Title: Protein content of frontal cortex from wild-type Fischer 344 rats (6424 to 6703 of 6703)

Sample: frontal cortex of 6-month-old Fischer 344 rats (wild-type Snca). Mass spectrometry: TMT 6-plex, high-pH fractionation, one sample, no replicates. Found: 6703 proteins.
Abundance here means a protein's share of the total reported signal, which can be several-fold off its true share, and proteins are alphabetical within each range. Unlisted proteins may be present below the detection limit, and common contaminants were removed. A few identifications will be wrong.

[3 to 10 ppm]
Gene,Accession
Alg11,D3ZCQ2
C2,Q8CIP8
Cblb,Q8K4S7
Ccdc97,D4A4L2
Cep68,D3ZZ61
Cpeb3,D4AD99
Cyp2s1,D4A820
Enc1,Q6DKY8
Esyt3,D3ZC04
Golt1b,B0BNB0
Mrps18a,Q6PDU2
Nxn,D4A0M2
Ormdl3,Q6QI25
Pid1,Q7TPA0
Pnma2,D4A068
Pot1,Q5U2W8
Radil,D4A1Z8
Ralyl,Q569A4
Rfc1,D3ZFT1
Rnaseh2b,Q5XI96
Spryd3,F1M7P8
Sumf1,D4A7I8
Tango6,D4A9F1
Tbc1d10a,Q587K3
Tcaim,P0DKR2
Tpst1,Q3KR92
Traf7,B1WBW7
Trim26,P62603
Txnip,Q5M7W1
Vav2,A0A0G2K9N2

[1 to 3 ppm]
Gene name,Accession
Abcc10,D3ZX04
Abl1,E9PT20
Acss3,A0A0G2K047
Adck2,D3ZRE6
Adra2a,P22909
Afap1,Q8VH46
Aif1,P55009
Aldh16a1,Q3T1L0
Aldh3b1,Q5XI42
Alox15,Q02759
Ap5s1,A0A0G2K3F6
Arhgef26,D4A1D2
Arhgef6,Q5XXR3
Atp13a2,A0A0G2JX15
Atp9b,D4ABB8
B3galt2,D4A950
B3gat1,O35789
Brat1,D3ZSM9
C6,Q811M5
Ca12,A2IBE2
Camta2,D3ZLG1
Capn6,O88501
Casp1,P43527
Ccn3,Q9QZQ5
Cd55,Q9QUT3
Cdh23,P58365
Cdk14,D3ZSZ0
Celsr1,F1MAS4
Chuk,B5DF32
Cox11,D3ZNJ0
Cpb2,Q9EQV9
Cry2,Q923I8
Crybg3,M0RDY6
Csgalnact1,B5DEY9
Cstf2,B4F7F1
Ctc1,D4A261
Cybc1,Q6AYA6
Dab1,Q8CJH2
Dalrd3,Q641Y9
Ddx59,Q66HG7
Dennd3,D4A2H4
Dhx38,D4A321
Dlc1,Q63744
Dnaaf5,G3V943
Dnase2,Q9QZK8
Dock6,A0A0G2KAH4
Dpagt1,Q6P4Z8
Efcab7,D3ZZK0
Eif4enif1,D4ACF1
Elovl4,D4ACH5
Eny2,D3ZWF5
Esam,Q6AYD4
Evi2a,Q5HZW9
Fam8a1,D4ACR7
Fat4,D3ZEH1
Fgr,Q6P6U0
Fibcd1,D4ADA1
Gbp7,D3ZV82
Gjc3,F1LPT0
Glipr2,F1M5V2
Glt8d1,Q6AYF6
Gnl3l,D3ZMZ9
Golga1,D4A6K4
Gpn1,B1WBZ7
Gpr107,D3ZWZ9
Herpud2,Q66HH4
Hps3,D3ZGG8
Hsd17b7,Q62904
Htr1a,P19327
Ibtk,D3ZH46
Icmt,Q9WVM4
Ifi47,Q6NYB8
Igfals,P35859
Ikbkb,Q9QY78
Ints5,D3ZTW1
Irag1,D3ZDF3
Itgb1bp1,B5DFL3
Itm2a,Q4KLJ2
Itpr2,P29995
Kcmf1,B2RZ97
Kcnj16,P52191
Kcnn2,P70604
Kctd10,Q7TPL3
Kctd13,Q7TQ24
Klhl42,D4A9Z3
Kpna2,Q9Z0N9
Lingo2,M0R752
LOC685513,D3ZVY9
LOC690745,Q5I0K9
Lrrc58,D3ZWP8
Lztr1,B5DFI4
Manea,Q5GF25
Med14,W8C3Y3
Med17,D4ABU0
Mettl22,D3Z9R2
Mfsd3,Q4V8E5
Micall1,D3ZQL6
Morc2,D4A2C4
Mov10,D3ZUC2
Mpeg1,Q9WV57
Mrpl17,Q6PDW6
Mrpl24,Q66H47
Mrpl32,D4AEG6
Mtmr10,G3V810
Mto1,F1LYH3
Myo18b,M0R6Z9
Naa30,D3ZWS6
Nacc2,Q562B4
Nat9,B0BN73
Ndn,Q5PPL0
Necap2,Q6P756
Nedd9,A0A0G2JZL7
Nelfa,Q5U2N1
Neu4,D3ZWB7
Neurl4,D4A198
Nr2f1,A0A1W2Q6N8
Nrap,D3Z802
Nsmaf,Q7TSY5
Nup133,D3Z8B2
Nup58,P70581
Pan2,Q6IE70
Pde8a,Q76KC6
Pdzd4,D3ZLI9
Pes1,Q3B8N8
Pgpep1,Q76IC5
Pik3cg,D3ZFJ0
Pip5kl1,M0RBR8
Pkd2,D4A5F1
Pkp2,F1M7L9
Plcxd2,D4A4P6
Pnkp,Q6AXV0
Pofut2,D3ZUN5
Polg2,D3ZYP7
Polr3a,E9PTB6
Polr3f,D3ZQ56
Pomgnt1,Q5XIN7
Pop1,A0A0G2K4R5
Ppp1r11,Q6MFY6
Ppp4r1,Q8VI02
Prelid3a,D3ZAN9
Prr5,Q5FVG6
Psmg2,D3ZAQ4
R3hdm1,F1LNT3
Rabl3,D4A1C1
Rapgef6,D3ZTL8
Rcsd1,F1M4V3
RGD1565048,M0R5Y8
Rhpn2,D4A8N7
Riox2,Q8CFC1
Rnf126,Q499Q1
Rpusd3,D4A6T2
Rxfp1,Q6R6I6
S1pr5,Q9JKM5
Samd14,Q5BJU3
Scoc,Q5RJZ6
Sec61b,B2RZD1
Sema4f,Q9Z143
Setdb1,D4A081
Sh2b2,Q9Z200
Sigmar1,Q9R0C9
Sin3b,B0BNJ0
Slc18a2,Q01827
Slc25a17,B2GUY8
Slc26a2,O70531
Slc30a5,D3ZY54
Slc5a6,O70247
Smc2,D4A5Q2
Smpdl3a,Q641Z7
Spry2,Q5HZA2
Stab1,D3ZWH1
Stk11ip,A0A0G2K9H2
Taf6l,B5DF37
Tbc1d14,Q5CD77
Tcf25,D3ZC46
Tle4,Q07141
Tlr3,Q7TNI8
Tm7sf2,Q5BK21
Tmem130,F1LMW0
Tmem131,F1M5G8
Tmem135,Q5U4F4
Tmem158,Q91XV7
Tmem200a,D3Z9K1
Tmem259,F1LPC5
Tmem87a,D4A017
Tmtc1,D4A2M3
Tmtc3,D3ZUJ8
Top1mt,Q6IM78
Tprn,Q5XHX2
Tril,Q496Z2
Trnau1ap,Q9QZI7
Tspan14,D4A0Z1
Tspoap1,Q9JIR0
Ttf2,A0A0G2KB51
Tti1,D3Z854
Ubac1,Q5XIR9
Unc45b,D4A8U9
Usp2,Q5U349
Usp21,B2GUX4
Vav1,P54100
Wdr73,B0BN27
Wdtc1,D4A7Z0
Xiap,Q9R0I6
Zbtb16,Q5S3S9
Zc3hc1,B2RYM6

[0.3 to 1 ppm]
Gene,Protein id
Arhgap22,A0A0G2JTT7
Arhgap31,D4A987
Atm,D4ACL8
Atp23,M0R4I7
Bap1,D3ZHS6
C9orf72,Q66HC3
Chdh,Q6UPE0
Dnajc1,F1LVX1
Engase,D4AE03
Fchsd1,D4AD36
Gatb,M0R4L6
Hs3st1,Q9ESG5
Idua,D3ZE16
Ldlr,P35952
LOC691056,Q63003
Lrch3,D3ZWD1
Lrrc45,B1WBY9
Lrrfip2,Q4V7E8
Med4,Q561Q8
Mical1,D3ZBP4
Mief2,D3ZS35
Myo10,D3ZJP6
Naaa,Q5KTC7
Nbr1,Q501R9
Nhsl1,A0A0G2JZL4
Notch2,Q9QW30
Npr2,P16067
Nrg2,O35569
Nup188,F1LRC6
Pcdha4,Q767I8
Pik3cd,D4A5Q1
Ptpn12,G3V7Q4
Pum3,Q562C7
Rhobtb2,Q5BJV7
Scamp4,Q9ET20
Sema4c,D4A9J3
St3gal4,P61131
Tmem63c,D3ZNF5
Trim65,D3ZY16
Trpc4,O35119
Tspan4,Q5BK80
Ttc28,D3ZXP1

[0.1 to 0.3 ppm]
Gene,Accession,Protein name
Atn1,P54258,Atrophin-1
Fmod,P50609,Fibromodulin
Pias2/Pias3,Q6AZ28,E3 SUMO-protein ligase PIAS2
Rgl3,D3Z832,